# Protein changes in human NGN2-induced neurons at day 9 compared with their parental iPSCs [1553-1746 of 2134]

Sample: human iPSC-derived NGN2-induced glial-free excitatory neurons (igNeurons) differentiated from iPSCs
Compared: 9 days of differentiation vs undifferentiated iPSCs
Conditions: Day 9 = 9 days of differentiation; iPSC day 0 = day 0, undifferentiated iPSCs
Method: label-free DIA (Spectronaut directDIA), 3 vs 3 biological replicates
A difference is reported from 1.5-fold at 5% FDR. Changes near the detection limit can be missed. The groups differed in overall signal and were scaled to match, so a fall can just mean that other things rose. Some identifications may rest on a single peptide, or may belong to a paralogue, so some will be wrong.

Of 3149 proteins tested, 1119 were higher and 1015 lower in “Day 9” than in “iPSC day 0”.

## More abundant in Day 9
Peptidyl-prolyl cis-trans isomerase NIMA-interacting 1 (PIN1): 2.1x, 3/3 agree; Guanine nucleotide-binding protein subunit alpha-11 (GNA11): 2.1x, 3/3 agree; Transmembrane protein 245 (TMEM245): 2.1x, 3/3 agree; Vacuolar protein sorting-associated protein 29 (VPS29): 2.1x, 3/3 agree; Vacuolar protein sorting-associated protein 35 (VPS35): 2.1x, 3/3 agree; POTE ankyrin domain family member I (POTEI): 2.1x, 3/3 agree; Endoplasmic reticulum resident protein 44 (ERP44): 2.1x, 3/3 agree; Guanine nucleotide-binding protein G(i) subunit alpha-2 (GNAI2): 2.1x, 3/3 agree; Glutathione S-transferase 3, mitochondrial (MGST3): 2.1x, 3/3 agree; RNA 3'-terminal phosphate cyclase (RTCA): 2.1x, 3/3 agree; Protoporphyrinogen oxidase (PPOX): 2.1x, 3/3 agree; Calmodulin-regulated spectrin-associated protein 3 (CAMSAP3): 2.1x, 3/3 agree; Actin-related protein 3 (ACTR3): 2.1x, 3/3 agree; Inositol hexakisphosphate and diphosphoinositol-pentakisphosphate kinase 2 (PPIP5K2): 2.1x, 3/3 agree; Vacuolar-sorting protein SNF8 (SNF8): 2.1x, 3/3 agree; Huntingtin-interacting protein 1 (HIP1): 2.1x, 3/3 agree; Destrin (DSTN): 2.1x, 3/3 agree; DnaJ homolog subfamily C member 11 (DNAJC11): 2.1x, 3/3 agree; 14-3-3 protein theta (YWHAQ): 2.1x, 3/3 agree; AP-2 complex subunit sigma (AP2S1): 2.1x, 3/3 agree; Ras-related protein Rab-8B (RAB8B): 2.1x, 3/3 agree; Calpain-5 (CAPN5): 2.1x, 3/3 agree; Lysosome-associated membrane glycoprotein 2 (LAMP2): 2.1x, 3/3 agree; ATP synthase peripheral stalk subunit d, mitochondrial (ATP5PD): 2.1x, 3/3 agree; Flotillin-2 (FLOT2): 2.1x, 3/3 agree; Alpha-ketoglutarate-dependent dioxygenase FTO (FTO): 2.1x, 3/3 agree; Mitochondrial carrier homolog 2 (MTCH2): 2.1x, 3/3 agree.
Syntaxin-8 (STX8): 2.1x, 3/3 agree; Sorcin (SRI): 2.1x, 3/3 agree; Early endosome antigen 1 (EEA1): 2.1x, 3/3 agree; Prolyl endopeptidase (PREP): 2.1x, 3/3 agree; Non-selective voltage-gated ion channel VDAC1 (VDAC1): 2.1x, 3/3 agree; 2-oxoisovalerate dehydrogenase subunit beta, mitochondrial (BCKDHB): 2.1x, 3/3 agree; Transforming acidic coiled-coil-containing protein 2 (TACC2): 2.1x, 3/3 agree; Zinc finger protein 512 (ZNF512): 2.1x, 3/3 agree; D-glutamate cyclase, mitochondrial (DGLUCY): 2.1x, 3/3 agree; Haloacid dehalogenase-like hydrolase domain-containing protein 2 (HDHD2): 2.1x, 3/3 agree; Kinectin (KTN1): 2.1x, 3/3 agree; Peptidyl-prolyl cis-trans isomerase FKBP1A (FKBP1A): 2.1x, 3/3 agree; Glycogen synthase kinase-3 alpha (GSK3A): 2x, 3/3 agree; Mitochondrial carrier homolog 1 (MTCH1): 2x, 3/3 agree; ATP synthase peripheral stalk subunit OSCP, mitochondrial (ATP5PO): 2x, 3/3 agree; Histidine--tRNA ligase, mitochondrial (HARS2): 2x, 3/3 agree; Prolow-density lipoprotein receptor-related protein 1 (LRP1): 2x, 3/3 agree; Synaptobrevin homolog YKT6 (YKT6): 2x, 3/3 agree; PALM2-AKAP2 fusion protein (PALM2AKAP2): 2x, 3/3 agree; Actin-related protein 2/3 complex subunit 2 (ARPC2): 2x, 3/3 agree; Nicastrin (NCSTN): 2x, 3/3 agree; Guanine nucleotide exchange factor VAV2 (VAV2): 2x, 3/3 agree; GTPase NRas (NRAS): 2x, 3/3 agree; RNA-binding protein MEX3A (MEX3A): 2x, 3/3 agree; Delta(3,5)-Delta(2,4)-dienoyl-CoA isomerase, mitochondrial (ECH1): 2x, 3/3 agree; Arylsulfatase A (ARSA): 2x, 3/3 agree; Phosphatidylinositol 4-kinase type 2-alpha (PI4K2A): 2x, 3/3 agree.
Receptor expression-enhancing protein 5 (REEP5): 2x, 3/3 agree; NADH-ubiquinone oxidoreductase 75 kDa subunit, mitochondrial (NDUFS1): 2x, 3/3 agree; Mitochondrial fission 1 protein (FIS1): 2x, 3/3 agree; Actin-related protein 2/3 complex subunit 4 (ARPC4): 2x, 3/3 agree; NADH dehydrogenase [ubiquinone] iron-sulfur protein 2, mitochondrial (NDUFS2): 2x, 3/3 agree; Vitamin K epoxide reductase complex subunit 1-like protein 1 (VKORC1L1): 2x, 3/3 agree; 14-3-3 protein beta/alpha (YWHAB): 2x, 3/3 agree; AP-1 complex subunit beta-1 (AP1B1): 2x, 3/3 agree; Protein YIPF5 (YIPF5): 2x, 3/3 agree; Tripeptidyl-peptidase 1 (TPP1): 2x, 3/3 agree; Actin-related protein 2/3 complex subunit 3 (ARPC3): 2x, 3/3 agree; ERO1-like protein alpha (ERO1A): 2x, 3/3 agree; NADH dehydrogenase [ubiquinone] 1 beta subcomplex subunit 8, mitochondrial (NDUFB8): 2x, 3/3 agree; Cytochrome b-c1 complex subunit 8 (UQCRQ): 2x, 3/3 agree; NADH-cytochrome b5 reductase 3 (CYB5R3): 2x, 3/3 agree; Microtubule-associated protein 1S (MAP1S): 2x, 3/3 agree; 3-ketoacyl-CoA thiolase, mitochondrial (ACAA2): 2x, 3/3 agree; Nuclear transport factor 2 (NUTF2): 2x, 3/3 agree; NADH dehydrogenase [ubiquinone] 1 alpha subcomplex subunit 5 (NDUFA5): 2x, 3/3 agree; Splicing regulator ARVCF (ARVCF): 2x, 3/3 agree; AP-2 complex subunit mu (AP2M1): 2x, 3/3 agree; Ribonuclease inhibitor (RNH1): 2x, 3/3 agree; Axin interactor, dorsalization-associated protein (AIDA): 2x, 3/3 agree; RNA-binding protein 12B (RBM12B): 2x, 3/3 agree; Malate dehydrogenase, mitochondrial (MDH2): 2x, 3/3 agree; Secretory carrier-associated membrane protein 3 (SCAMP3): 2x, 3/3 agree; Malignant T-cell-amplified sequence 1 (MCTS1): 1.9x, 3/3 agree.
Deubiquitinating protein VCPIP1 (VCPIP1): 1.9x, 3/3 agree; Adenylyl cyclase-associated protein 1 (CAP1): 1.9x, 3/3 agree; Alpha-actinin-4 (ACTN4): 1.9x, 3/3 agree; Very long-chain specific acyl-CoA dehydrogenase, mitochondrial (ACADVL): 1.9x, 3/3 agree; Mitochondrial pyruvate carrier 2 (MPC2): 1.9x, 3/3 agree; Solute carrier family 12 member 9 (SLC12A9): 1.9x, 3/3 agree; Ras-related protein Rab-18 (RAB18): 1.9x, 3/3 agree; Ras-related protein Rab-11B (RAB11B): 1.9x, 3/3 agree; Sorting nexin-12 (SNX12): 1.9x, 3/3 agree; NADH dehydrogenase [ubiquinone] 1 alpha subcomplex assembly factor 3 (NDUFAF3): 1.9x, 3/3 agree; Cell surface hyaluronidase CEMIP2 (CEMIP2): 1.9x, 3/3 agree; MAP7 domain-containing protein 1 (MAP7D1): 1.9x, 3/3 agree; NADH dehydrogenase [ubiquinone] 1 beta subcomplex subunit 9 (NDUFB9): 1.9x, 3/3 agree; Fumarate hydratase, mitochondrial (FH): 1.9x, 3/3 agree; Septin-11 (SEPTIN11): 1.9x, 3/3 agree; PRKCA-binding protein (PICK1): 1.9x, 3/3 agree.

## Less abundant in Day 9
Replication protein A 14 kDa subunit (RPA3): 2x, 3/3 agree; Sodium/potassium-transporting ATPase subunit alpha-2 (ATP1A2): 2x, 3/3 agree; Inositol-tetrakisphosphate 1-kinase (ITPK1): 2x, 3/3 agree; ATP-dependent RNA helicase DDX42 (DDX42): 2x, 3/3 agree; Erlin-1 (ERLIN1): 2x, 3/3 agree; Protein BUD31 homolog (BUD31): 2x, 3/3 agree; Protein scribble homolog (SCRIB): 2x, 3/3 agree; Signal recognition particle subunit SRP72 (SRP72): 2x, 3/3 agree; Y-box-binding protein 1 (YBX1): 2x, 3/3 agree; PEST proteolytic signal-containing nuclear protein (PCNP): 2x, 3/3 agree; Probable ATP-dependent RNA helicase DDX23 (DDX23): 2x, 3/3 agree; Eukaryotic translation initiation factor 5 (EIF5): 2x, 3/3 agree; Cytokine-like nuclear factor N-PAC (GLYR1): 2x, 3/3 agree; WD repeat-containing protein 18 (WDR18): 2x, 3/3 agree; Receptor tyrosine-protein kinase erbB-2 (ERBB2): 2x, 3/3 agree; Lupus La protein (SSB): 2x, 3/3 agree; Heterogeneous nuclear ribonucleoprotein M (HNRNPM): 2x, 3/3 agree; Serine/threonine-protein phosphatase 4 regulatory subunit 3A (PPP4R3A): 2x, 3/3 agree; Catenin alpha-1 (CTNNA1): 2x, 3/3 agree; Poly(rC)-binding protein 3 (PCBP3): 2x, 3/3 agree; Splicing factor 3B subunit 4 (SF3B4): 2x, 3/3 agree; Uroporphyrinogen decarboxylase (UROD): 2x, 3/3 agree; Calponin-2 (CNN2): 2x, 3/3 agree; Chloride intracellular channel protein 4 (CLIC4): 2x, 3/3 agree; ADP-ribose pyrophosphatase, mitochondrial (NUDT9): 2x, 3/3 agree; Serine/threonine-protein phosphatase 4 regulatory subunit 2 (PPP4R2): 2x, 3/3 agree; Sorting nexin-27 (SNX27): 2x, 3/3 agree; Adenosylhomocysteinase (AHCY): 2x, 3/3 agree; Splicing factor 3A subunit 3 (SF3A3): 2x, 3/3 agree.
RNA polymerase II-associated factor 1 homolog (PAF1): 2x, 3/3 agree; X-ray repair cross-complementing protein 6 (XRCC6): 2x, 3/3 agree; PAT complex subunit CCDC47 (CCDC47): 2x, 3/3 agree; U5 small nuclear ribonucleoprotein 200 kDa helicase (SNRNP200): 2x, 3/3 agree; Lamin-B1 (LMNB1): 2x, 3/3 agree; RNA polymerase II-associated protein 3 (RPAP3): 2x, 3/3 agree; Aminoacyl tRNA synthase complex-interacting multifunctional protein 1 (AIMP1): 2x, 3/3 agree; Small ribosomal subunit protein mS23 (MRPS23): 2x, 3/3 agree; Replication protein A 32 kDa subunit (RPA2): 2x, 3/3 agree; Small nuclear ribonucleoprotein Sm D1 (SNRPD1): 2x, 3/3 agree; Splicing factor 3B subunit 6 (SF3B6): 2x, 3/3 agree; BUB3-interacting and GLEBS motif-containing protein ZNF207 (ZNF207): 2x, 3/3 agree; Signal peptide peptidase (HM13): 2x, 3/3 agree; Serine/arginine-rich splicing factor 11 (SRSF11): 2x, 3/3 agree; Polynucleotide 5'-hydroxyl-kinase NOL9 (NOL9): 2x, 3/3 agree; 26S proteasome non-ATPase regulatory subunit 5 (PSMD5): 2x, 3/3 agree; 60S ribosomal export protein NMD3 (NMD3): 2x, 3/3 agree; Isopentenyl-diphosphate Delta-isomerase 1 (IDI1): 2x, 3/3 agree; Lysine--tRNA ligase (KARS1): 1.9x, 3/3 agree; Nucleoside diphosphate kinase B (NME2): 1.9x, 3/3 agree; Thimet oligopeptidase (THOP1): 1.9x, 3/3 agree; Alpha-mannosidase 2 (MAN2A1): 1.9x, 3/3 agree; V-type proton ATPase 116 kDa subunit a 2 (ATP6V0A2): 1.9x, 3/3 agree; ATP-dependent DNA/RNA helicase DHX36 (DHX36): 1.9x, 3/3 agree; Sodium-dependent multivitamin transporter (SLC5A6): 1.9x, 3/3 agree; DNA repair protein RAD50 (RAD50): 1.9x, 3/3 agree; Large ribosomal subunit protein bL19m (MRPL19): 1.9x, 3/3 agree; Thioredoxin domain-containing protein 5 (TXNDC5): 1.9x, 3/3 agree; Protein arginine N-methyltransferase 5 (PRMT5): 1.9x, 3/3 agree.
DAZ-associated protein 1 (DAZAP1): 1.9x, 3/3 agree; Chromobox protein homolog 3 (CBX3): 1.9x, 3/3 agree; Fructose-bisphosphate aldolase A (ALDOA): 1.9x, 3/3 agree; Mitochondrial import inner membrane translocase subunit TIM44 (TIMM44): 1.9x, 3/3 agree; Alkaline phosphatase, tissue-nonspecific isozyme (ALPL): 1.9x, 3/3 agree; Clathrin interactor 1 (CLINT1): 1.9x, 3/3 agree; Large ribosomal subunit protein eL30 (RPL30): 1.9x, 3/3 agree; DnaJ homolog subfamily A member 1 (DNAJA1): 1.9x, 3/3 agree; Protein phosphatase 1G (PPM1G): 1.9x, 3/3 agree; Golgi membrane protein 1 (GOLM1): 1.9x, 3/3 agree; Serine palmitoyltransferase 2 (SPTLC2): 1.9x, 3/3 agree; Palmitoyl-protein thioesterase 1 (PPT1): 1.9x, 3/3 agree; Zinc phosphodiesterase ELAC protein 2 (ELAC2): 1.9x, 3/3 agree; Thioredoxin-related transmembrane protein 2 (TMX2): 1.9x, 3/3 agree; Polymerase delta-interacting protein 2 (POLDIP2): 1.9x, 3/3 agree; Acetyl-CoA acetyltransferase, cytosolic (ACAT2): 1.9x, 3/3 agree; Sterol-4-alpha-carboxylate 3-dehydrogenase, decarboxylating (NSDHL): 1.9x, 3/3 agree; Centromere/kinetochore protein zw10 homolog (ZW10): 1.9x, 3/3 agree; Eukaryotic initiation factor 4A-III (EIF4A3): 1.9x, 3/3 agree; Thioredoxin domain-containing protein 12 (TXNDC12): 1.9x, 3/3 agree; Structural maintenance of chromosomes protein 2 (SMC2): 1.9x, 3/3 agree; Zinc finger CCCH-type antiviral protein 1 (ZC3HAV1): 1.9x, 3/3 agree; Heat shock protein 75 kDa, mitochondrial (TRAP1): 1.9x, 3/3 agree; DNA-directed RNA polymerases I, II, and III subunit RPABC3 (POLR2H): 1.9x, 3/3 agree; Methionine--tRNA ligase, cytoplasmic (MARS1): 1.9x, 3/3 agree; Translationally-controlled tumor protein (TPT1): 1.8x, 3/3 agree; Nebulin (NEB): 1.8x, 3/3 agree; Deoxynucleoside triphosphate triphosphohydrolase SAMHD1 (SAMHD1): 1.8x, 3/3 agree; NAD-dependent protein deacetylase sirtuin-2 (SIRT2): 1.8x, 3/3 agree.
Asparagine--tRNA ligase, cytoplasmic (NARS1): 1.8x, 3/3 agree; Methylosome protein WDR77 (WDR77): 1.8x, 3/3 agree; Putative peptidyl-tRNA hydrolase PTRHD1 (PTRHD1): 1.8x, 3/3 agree; S-adenosylhomocysteine hydrolase-like protein 1 (AHCYL1): 1.8x, 2/2 agree; Splicing factor 3A subunit 1 (SF3A1): 1.8x, 3/3 agree; 116 kDa U5 small nuclear ribonucleoprotein component (EFTUD2): 1.8x, 3/3 agree; Solute carrier family 2, facilitated glucose transporter member 1 (SLC2A1): 1.8x, 3/3 agree; Oxygen-dependent coproporphyrinogen-III oxidase, mitochondrial (CPOX): 1.8x, 3/3 agree; DnaJ homolog subfamily C member 9 (DNAJC9): 1.8x, 3/3 agree; Cytoplasmic aconitate hydratase (ACO1): 1.8x, 3/3 agree.